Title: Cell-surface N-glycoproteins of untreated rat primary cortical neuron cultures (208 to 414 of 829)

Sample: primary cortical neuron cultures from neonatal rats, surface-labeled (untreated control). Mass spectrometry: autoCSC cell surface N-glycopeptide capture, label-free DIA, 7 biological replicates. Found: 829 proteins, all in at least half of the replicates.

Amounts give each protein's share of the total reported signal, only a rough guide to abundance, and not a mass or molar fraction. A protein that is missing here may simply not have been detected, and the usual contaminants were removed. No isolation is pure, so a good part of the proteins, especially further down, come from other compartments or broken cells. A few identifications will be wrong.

208. Metabotropic glutamate receptor 4 (Grm4) [P31423]	180 ppm, known location: cell membrane
209. Tumor necrosis factor receptor superfamily member 21 (Tnfrsf21) [D3ZF92]	180 ppm, known location: cell membrane
210. Slit homolog 1 protein (Slit1) [O88279]	180 ppm, known location: secreted
211. Adhesion G protein-coupled receptor L3 (Adgrl3) [Q9Z173]	180 ppm, known location: cell membrane and postsynaptic cell membrane
212. ADP-ribosyl cyclase/cyclic ADP-ribose hydrolase 1 (Cd38) [Q64244]	170 ppm, known location: cell membrane
213. Tubulin beta-2B chain (Tubb2b) [Q3KRE8]	170 ppm, known location: cytoplasm and cytoskeleton
214. Transient receptor potential Ca2+ channel 6A (Trpc6) [Q99N78]	170 ppm
215. Voltage-dependent calcium channel subunit alpha-2/delta-3 (Cacna2d3) [Q8CFG5]	170 ppm, known location: membrane
216. Uncharacterized protein C11orf87 homolog (Q569A3)	170 ppm, known location: membrane
217. Sphingosine 1-phosphate receptor 1 (S1pr1) [P48303]	170 ppm, known location: cell membrane and endosome
218. F1M8Y2	170 ppm
219. Laminin subunit gamma-1 (Lamc1) [F1MAA7]	170 ppm
220. Q3L472	160 ppm
221. RGD1566403 protein (Tmem181) [B4F7D5]	160 ppm
222. Contactin-4 (Cntn4) [Q62845]	160 ppm, known location: cell membrane and secreted
223. Neurexophilin-1 (Nxph1) [Q63366]	160 ppm, known location: secreted
224. Osteoclastogenesis associated transmembrane protein 1 (Ostm1) [Q4QQU9]	150 ppm
225. Sodium channel regulatory subunit beta-4 (Scn4b) [Q7M730]	150 ppm, known location: cell membrane
226. Heat shock protein HSP 90-beta (Hsp90ab1) [P34058]	150 ppm, known location: cytoplasm and melanosome
227. Clathrin heavy chain 1 (Cltc) [P11442]	150 ppm, known location: cytoplasmic vesicle membrane and membrane
228. Plexin-C1 (Plxnc1) [D4A7M0]	140 ppm
229. Glutathione hydrolase 7 (Ggt7) [Q99MZ4]	140 ppm, known location: membrane
230. 14-3-3 protein eta (Ywhah) [P68511]	140 ppm, known location: cytoplasm
231. Glutamate receptor 4 (Gria4) [P19493]	140 ppm, known location: cell membrane and postsynaptic cell membrane
232. Guanine nucleotide-binding protein G(o) subunit alpha (Gnao1) [P59215]	140 ppm, known location: cell membrane and membrane
233. Semaphorin-3C (Sema3c) [F7FHT4]	140 ppm
234. Heat shock cognate 71 kDa protein (Hspa8) [P63018]	140 ppm, known location: cytoplasm and melanosome
235. Metabotropic glutamate receptor 3 (Grm3) [P31422]	140 ppm, known location: cell membrane
236. Proton-coupled folate transporter (Slc46a1) [Q5EBA8]	140 ppm, known location: cell membrane and apical cell membrane
237. Tissue factor (F3) [P42533]	140 ppm, known location: membrane
238. Lysosome-associated membrane glycoprotein 5 (Lamp5) [Q5PPI4]	140 ppm, known location: cytoplasmic vesicle membrane and cell membrane
239. Glutathione hydrolase 1 proenzyme (Ggt1) [P07314]	140 ppm, known location: cell membrane
240. Seizure 6-like protein (Sez6l) [D4AD89]	140 ppm
241. Dolichyl-diphosphooligosaccharide--protein glycosyltransferase subunit STT3B (Stt3b) [B2RYD7]	140 ppm
242. CUB and Sushi multiple domains 1 (Csmd1) [E9PT92]	130 ppm
243. Sortilin (Sort1) [O54861]	130 ppm, known location: Golgi and endosome membrane
244. 5'-nucleotidase (Nt5e) [P21588]	130 ppm, known location: cell membrane
245. NT-3 growth factor receptor (Ntrk3) [Q03351]	130 ppm, known location: membrane
246. Sidekick cell adhesion molecule 2 (Sdk2) [A0A0G2K999]	130 ppm
247. Inositol 1,4,5-trisphosphate-gated calcium channel ITPR1 (Itpr1) [P29994]	130 ppm, known location: endoplasmic reticulum and cytoplasmic vesicle
248. Immunoglobulin superfamily DCC subclass member 4 (Igdcc4) [F7EL93]	130 ppm
249. Nidogen-2 (Nid2) [B5DFC9]	120 ppm, known location: secreted and extracellular space
250. Metabotropic glycine receptor (Gpr158) [D4A6L0]	120 ppm, known location: cell membrane and postsynaptic cell membrane
251. Aspartate aminotransferase, mitochondrial (Got2) [P00507]	120 ppm, known location: mitochondrion and cell membrane
252. Contactin-6 (Cntn6) [P97528]	120 ppm, known location: cell membrane
253. Tubulin beta-2A chain (Tubb2a) [P85108]	120 ppm, known location: cytoplasm and cytoskeleton
254. Inactive dipeptidyl peptidase 10 (Dpp10) [Q6Q629]	120 ppm, known location: cell membrane
255. Lymphotoxin B receptor (Ltbr) [Q5U2S8]	120 ppm
256. Histone H4 (H4c2) [P62804]	120 ppm, known location: nucleus and chromosome
257. Syntaxin-binding protein 1 (Stxbp1) [P61765]	120 ppm, known location: cytoplasm and cytosol
258. Leucine-rich glioma-inactivated protein 1 (Lgi1) [Q8K4Y5]	120 ppm, known location: secreted and synapse
259. Tubulin beta chain (Tubb4b) [G3V7C6]	110 ppm
260. NPC intracellular cholesterol transporter 1 (Npc1) [G3V7K5]	110 ppm
261. Laminin subunit beta-2 (Lamb2) [P15800]	110 ppm, known location: secreted and extracellular space
262. Endothelin-converting enzyme 1 (Ece1) [P42893]	110 ppm, known location: cell membrane
263. Neuromodulin (Gap43) [P07936]	110 ppm, known location: cell membrane and cell projection
264. Immunoglobulin superfamily member 21 (Igsf21) [M0RAS4]	110 ppm, known location: postsynaptic cell membrane
265. Tubulin beta-3 chain (Tubb3) [Q4QRB4]	110 ppm, known location: cytoplasm and cytoskeleton
266. Lactadherin (Mfge8) [P70490]	100 ppm, known location: membrane and secreted
267. Extracellular leucine-rich repeat and fibronectin type III domain containing 1 (Elfn1) [D3ZZ44]	100 ppm
268. V-set immunoregulatory receptor (Vsir) [G3V9P3]	100 ppm
269. Glutamate receptor ionotropic, kainate 2 (Grik2) [P42260]	100 ppm, known location: cell membrane and postsynaptic cell membrane
270. Receptor tyrosine-protein kinase erbB-4 (Erbb4) [Q62956]	100 ppm, known location: cell membrane and nucleus
271. Mucolipin TRP cation channel 1 (Mcoln1) [D3ZRF9]	100 ppm
272. Metal transporter CNNM2 (Cnnm2) [Q5U2P1]	99 ppm, known location: cell membrane
273. protein-tyrosine-phosphatase (Ptprm) [A0A0G2K8V0]	99 ppm
274. Integrin alpha-1 (Itga1) [P18614]	98 ppm, known location: membrane
275. Integrin subunit alpha 6 (Itga6) [G3V667]	98 ppm
276. Leucyl-cystinyl aminopeptidase (Lnpep) [P97629]	97 ppm, known location: cell membrane and endomembrane system
277. Mast/stem cell growth factor receptor (Kit) [A0A0G2JTL4]	96 ppm
278. Glutamate receptor ionotropic, NMDA 2A (Grin2a) [Q00959]	95 ppm, known location: cell projection and dendritic spine
279. Low-density lipoprotein receptor-related protein 4 (Lrp4) [Q9QYP1]	95 ppm, known location: cell membrane
280. 14-3-3 protein zeta/delta (Ywhaz) [P63102]	95 ppm, known location: cytoplasm and melanosome
281. Transforming growth factor beta receptor type 3 (Tgfbr3) [P26342]	95 ppm, known location: cell membrane and secreted
282. Metabotropic glutamate receptor 7 (Grm7) [P35400]	94 ppm, known location: cell membrane
283. Receptor-type tyrosine-protein phosphatase S (Ptprs) [Q64605]	94 ppm, known location: cell membrane and cell projection
284. Protocadherin Fat 3 (Fat3) [Q8R508]	94 ppm, known location: membrane
285. Sodium/calcium exchanger 3 (Slc8a3) [P70549]	94 ppm, known location: cell membrane and perikaryon
286. Aconitate hydratase, mitochondrial (Aco2) [Q9ER34]	94 ppm, known location: mitochondrion
287. Creatine kinase B-type (Ckb) [P07335]	93 ppm, known location: cytoplasm and cytosol
288. Heparan sulfate proteoglycan 2 (Hspg2) [F1LTJ5]	93 ppm
289. KIAA1549 homolog (Kiaa1549) [D3Z9D0]	92 ppm
290. Spectrin alpha chain, non-erythrocytic 1 (Sptan1) [A0A0G2JZ69]	92 ppm
291. Netrin-G2 (Ntng2) [A0A0G2K5J5]	91 ppm
292. Signal peptide peptidase-like 2B (Sppl2b) [Q5PQL3]	91 ppm, known location: cell membrane and Golgi
293. SPARC/osteonectin, cwcv and kazal like domains proteoglycan 2 (Spock2) [A0A0G2K946]	91 ppm
294. Delta and Notch-like epidermal growth factor-related receptor (Dner) [A0A1W2Q656]	91 ppm
295. Lysosomal alpha-glucosidase (Gaa) [Q6P7A9]	90 ppm, known location: lysosome
296. Adhesion G protein-coupled receptor E5 (Adgre5) [A0A0G2JSI4]	89 ppm
297. Spectrin beta chain (Sptbn1) [A0A0G2JZY6]	89 ppm
298. Neurofilament light polypeptide (Nefl) [P19527]	88 ppm, known location: cell projection and axon
299. Sodium-coupled neutral amino acid transporter 3 (Slc38a3) [Q9JHZ9]	88 ppm, known location: cell membrane and basolateral cell membrane
300. G3V741	88 ppm
301. Calcium/calmodulin-dependent protein kinase type II subunit beta (Camk2b) [P08413]	86 ppm, known location: sarcoplasmic reticulum membrane and synapse
302. Immunoglobulin superfamily containing leucine-rich repeat protein 2 (Islr2) [M0R4G0]	85 ppm
303. Anthrax toxin receptor 1 (Antxr1) [Q0PMD2]	82 ppm, known location: cell membrane and cell projection
304. Retinoic acid receptor responder (Tazarotene induced) 1 (Rarres1) [Q58NB7]	81 ppm
305. MAM domain-containing glycosylphosphatidylinositol anchor protein 2 (Mdga2) [P60756]	81 ppm, known location: cell membrane
306. Activin receptor type-2A (Acvr2a) [P38444]	80 ppm, known location: cell membrane
307. GDNF family receptor alpha-2 (Gfra2) [O35977]	80 ppm
308. Pyruvate kinase PKM (Pkm) [P11980]	80 ppm, known location: cytoplasm and nucleus
309. Multiple epidermal growth factor-like domains protein 10 (Megf10) [F1MAP4]	80 ppm
310. Golgi apparatus protein 1 (Glg1) [Q62638]	80 ppm, known location: Golgi and cytoplasm
311. Leucine-rich repeat transmembrane protein FLRT1 (Flrt1) [D4AC39]	79 ppm
312. Electroneutral sodium bicarbonate exchanger 1 (Slc4a8) [Q6RVG2]	78 ppm, known location: cell membrane and apical cell membrane
313. F1M9W4	78 ppm
314. TM2 domain containing 1 (Tm2d1) [D3ZYF8]	78 ppm
315. Sodium-dependent neutral amino acid transporter SLC6A17 (Slc6a17) [P31662]	78 ppm, known location: cytoplasmic vesicle and secretory vesicle
316. Insulin-like growth factor 1 receptor (Igf1r) [P24062]	78 ppm, known location: cell membrane
317. ATP synthase peripheral stalk subunit b, mitochondrial (Atp5pb) [P19511]	78 ppm, known location: mitochondrion
318. Leucine-rich repeat and fibronectin type III domain-containing protein 1 (Lrfn1) [P0C7J6]	77 ppm, known location: membrane and synapse
319. Slit guidance ligand 2 (Slit2) [F1MA79]	77 ppm
320. Muscarinic acetylcholine receptor (Chrm4) [G3V894]	77 ppm
321. Adhesion G protein-coupled receptor B3 (Adgrb3) [D4A831]	77 ppm
322. Protein sel-1 homolog 1 (Sel1l) [Q80Z70]	76 ppm, known location: endoplasmic reticulum
323. Elongation factor 1-alpha 1 (Eef1a1) [P62630]	76 ppm, known location: cytoplasm and nucleus
324. Tyrosine-protein kinase receptor TYRO3 (Tyro3) [P55146]	76 ppm, known location: cell membrane
325. Dihydropyrimidinase-related protein 1 (Crmp1) [Q62950]	75 ppm, known location: cytoplasm and cytoskeleton
326. Biglycan (Bgn) [P47853]	75 ppm, known location: secreted and extracellular space
327. Teneurin-2 (Tenm2) [Q9R1K2]	74 ppm, known location: cell membrane and presynaptic cell membrane
328. Interleukin-1 receptor accessory protein (Il1rap) [Q63621]	73 ppm, known location: membrane
329. Oncostatin-M-specific receptor subunit beta (Osmr) [Q65Z14]	73 ppm, known location: membrane
330. Syntaxin-1B (Stx1b) [P61265]	72 ppm, known location: membrane
331. Adhesion G protein-coupled receptor L1 (Adgrl1) [O88917]	71 ppm, known location: cell membrane and cell projection
332. P2X purinoceptor 7 (P2rx7) [Q64663]	71 ppm, known location: cell membrane
333. Integrin subunit alpha 5 (Itga5) [A0A0G2K1E2]	70 ppm
334. GDNF family receptor alpha-1 (Gfra1) [Q62997]	70 ppm, known location: cell membrane and Golgi
335. Protein FAM234B (Fam234b) [D3ZWJ9]	70 ppm, known location: membrane and Golgi
336. Synaptotagmin-1 (Syt1) [P21707]	69 ppm, known location: cytoplasmic vesicle and secretory vesicle membrane
337. Heparan sulfate glucosamine 3-O-sulfotransferase 1 (Hs3st1) [Q9ESG5]	69 ppm, known location: Golgi
338. EGF-like repeat and discoidin I-like domain-containing protein 3 (Edil3) [F1M6P8]	68 ppm
339. Leucine-rich repeat and fibronectin type-III domain-containing protein 4 (Lrfn4) [D4ABX8]	68 ppm, known location: membrane
340. V-type proton ATPase subunit S1 (Atp6ap1) [O54715]	67 ppm, known location: endoplasmic reticulum and cytoplasmic vesicle
341. Tyrosine-protein kinase Mer (Mertk) [P57097]	66 ppm, known location: cell membrane
342. SLIT and NTRK-like family, member 3 (Slitrk3) [D4A062]	65 ppm
343. Leucine-rich repeat and fibronectin type-III domain-containing protein 5 (Lrfn5) [D4A1J9]	64 ppm, known location: membrane
344. Citrate synthase, mitochondrial (Cs) [Q8VHF5]	63 ppm, known location: mitochondrion
345. Gamma-aminobutyric acid type B receptor subunit 2 (Gabbr2) [O88871]	63 ppm, known location: cell membrane and postsynaptic cell membrane
346. Q5U334	63 ppm
347. Calcium-activated potassium channel subunit beta-4 (Kcnmb4) [Q9ESK8]	63 ppm, known location: membrane
348. Corticotropin-releasing factor receptor 1 (Crhr1) [P35353]	63 ppm, known location: cell membrane and endosome
349. 60 kDa heat shock protein, mitochondrial (Hspd1) [P63039]	61 ppm, known location: mitochondrion
350. Calcium/calmodulin-dependent protein kinase II alpha (Camk2a) [F1LZG4]	61 ppm
351. 10 kDa heat shock protein, mitochondrial (Hspe1) [P26772]	61 ppm, known location: mitochondrion
352. ADAM metallopeptidase domain 11 (Adam11) [A0A1W2Q6C2]	60 ppm
353. B2B9A9	59 ppm
354. Receptor-type tyrosine-protein phosphatase N2 (Ptprn2) [Q63475]	58 ppm, known location: cytoplasmic vesicle and secretory vesicle membrane
355. Glutamate carboxypeptidase 2 (Folh1) [P70627]	58 ppm, known location: cell membrane
356. Histone H3.3 (H3-3b) [P84245]	58 ppm, known location: nucleus and chromosome
357. Calcitonin gene-related peptide type 1 receptor (Calcrl) [Q63118]	58 ppm, known location: cell membrane
358. Integrin alpha-3 (Itga3) [D3ZCG9]	58 ppm
359. Protein Wnt-5a (Wnt5a) [Q9QXQ7]	56 ppm, known location: secreted and extracellular space
360. Neuroligin-1 (Nlgn1) [Q62765]	54 ppm, known location: cell membrane and postsynaptic density
361. Synaptotagmin (Syt2) [G3V6M3]	54 ppm
362. Transmembrane protein 132A (Tmem132a) [Q80WF4]	53 ppm, known location: Golgi and endoplasmic reticulum
363. Fibroblast growth factor receptor 1 (Fgfr1) [Q04589]	53 ppm, known location: cell membrane and nucleus
364. Low-density lipoprotein receptor (Ldlr) [P35952]	53 ppm, known location: cell membrane and membrane
365. BMP/retinoic acid-inducible neural-specific protein 2 (Brinp2) [Q8K1M8]	53 ppm, known location: secreted
366. Non-selective voltage-gated ion channel VDAC1 (Vdac1) [Q9Z2L0]	53 ppm, known location: mitochondrion and cell membrane
367. Transmembrane protein 63B (Tmem63b) [D4A105]	53 ppm
368. Heterogeneous nuclear ribonucleoproteins A2/B1 (Hnrnpa2b1) [A7VJC2]	52 ppm, known location: nucleus and cytoplasm
369. Chondroadherin-like protein (Chadl) [F1LVK3]	51 ppm
370. Nectin cell adhesion molecule 3 (Nectin3) [D4A5C0]	51 ppm
371. Astrotactin-2 (Astn2) [A0A096MK06]	51 ppm
372. Slit homolog 3 protein (Slit3) [O88280]	51 ppm, known location: secreted
373. Glycerophosphodiester phosphodiesterase domain containing 5 (Gdpd5) [G3V9L7]	50 ppm
374. protein-tyrosine-phosphatase (Ptprg) [A0A0G2K561]	50 ppm
375. Adenylate cyclase type 5 (Adcy5) [Q04400]	49 ppm, known location: cell membrane and cell projection
376. Leucine rich repeat and Ig domain containing 3 (Lingo3) [D3ZW19]	49 ppm
377. Glycosylated lysosomal membrane protein (Glmp) [Q68FV6]	48 ppm, known location: lysosome
378. Phospholipid phosphatase 3 (Plpp3) [P97544]	48 ppm, known location: cell membrane and basolateral cell membrane
379. Aggrecan core protein (Acan) [P07897]	48 ppm, known location: secreted and extracellular space
380. Immunoglobulin superfamily member 3 (Igsf3) [A0A0G2K7L2]	47 ppm
381. Lman2 protein (Lman2) [B0BNG3]	47 ppm
382. SPARC-like protein 1 (Sparcl1) [P24054]	46 ppm, known location: secreted and extracellular space
383. Interleukin-6 receptor subunit beta (Il6st) [P40190]	46 ppm, known location: cell membrane
384. Inter-alpha-trypsin inhibitor heavy chain 5 (Itih5) [M0RAR2]	46 ppm
385. Protocadherin-8 (Pcdh8) [D3ZE55]	45 ppm, known location: cell membrane and cell projection
386. Bone marrow stromal antigen 2 (Bst2) [Q811A2]	45 ppm, known location: Golgi and cell membrane
387. Sodium-dependent neutral amino acid transporter B(0)AT2 (Slc6a15) [Q08469]	45 ppm, known location: membrane
388. Dynamin-1 (Dnm1) [P21575]	45 ppm, known location: cytoplasmic vesicle and clathrin-coated vesicle
389. Cadherin-20 (Cdh20) [Q5DWV1]	45 ppm, known location: cell membrane
390. Internexin neuronal intermediate filament protein, alpha (Ina) [G3V8Q2]	45 ppm
391. Carbohydrate sulfotransferase 7 (Chst7) [Q6XQG8]	45 ppm, known location: Golgi
392. Gamma-aminobutyric acid receptor subunit alpha-2 (Gabra2) [P23576]	44 ppm, known location: postsynaptic cell membrane and cell membrane
393. Protocadherin 17 (Pcdh17) [D3ZPN0]	44 ppm
394. Carboxypeptidase D (Cpd) [Q9JHW1]	43 ppm, known location: cell membrane and nucleus
395. LDL receptor related protein 1B (Lrp1b) [F1M443]	43 ppm
396. Cation-independent mannose-6-phosphate receptor (Igf2r) [G3V824]	42 ppm
397. Tetraspanin (Tspan33) [D3Z967]	41 ppm
398. Disintegrin and metalloproteinase domain-containing protein 10 (Adam10) [Q10743]	41 ppm, known location: cell membrane and Golgi
399. Histone H1.4 (H1-4) [P15865]	41 ppm, known location: nucleus and chromosome
400. ATP-binding cassette subfamily C member 4 (Abcc4) [F1M3J4]	41 ppm, known location: basolateral cell membrane and apical cell membrane
401. 14-3-3 protein epsilon (Ywhae) [P62260]	40 ppm, known location: nucleus and cytoplasm
402. Neutral ceramidase (Asah2) [Q91XT9]	40 ppm, known location: cell membrane and membrane raft
403. Protein FAM234A (Fam234a) [Q5M7W6]	39 ppm, known location: membrane
404. Coiled-coil domain-containing protein 80 (Ccdc80) [Q6QD51]	39 ppm, known location: secreted and extracellular space
405. Q4QQR8	39 ppm
406. Prosaposin (Psap) [P10960]	38 ppm, known location: lysosome and secreted
407. receptor protein-tyrosine kinase (Flt3) [A0A0G2JW59]	38 ppm
408. Immunoglobulin superfamily member 1 (Igsf1) [Q925N6]	38 ppm, known location: membrane and secreted
409. Transmembrane protein with EGF-like and two follistatin-like domains 2 (Tmeff2) [D3ZRB9]	38 ppm
410. Family with sequence similarity 171, member A2 (Fam171a2) [D3ZT47]	38 ppm
411. Succinate dehydrogenase [ubiquinone] flavoprotein subunit, mitochondrial (Sdha) [Q920L2]	38 ppm, known location: mitochondrion
412. Disintegrin and metalloproteinase domain-containing protein 17 (Adam17) [Q9Z1K9]	38 ppm, known location: membrane
413. Sortilin-related VPS10 domain containing receptor 1 (Sorcs1) [F1LUZ4]	37 ppm
414. Neuronal membrane glycoprotein M6-a (Gpm6a) [Q812E9]	37 ppm, known location: cell membrane and cell projection